NCU06532 (Dihydroorotate reductase PyrE) in Neurospora crassa

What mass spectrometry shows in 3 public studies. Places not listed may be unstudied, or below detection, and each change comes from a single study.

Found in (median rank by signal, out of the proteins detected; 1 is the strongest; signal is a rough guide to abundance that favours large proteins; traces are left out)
cultured cells — no. 520 of 3200 (2 studies, 430 to 610)
conidia — no. 580 of 3600 (1 study)
mycelium — no. 720 of 3600 (1 study)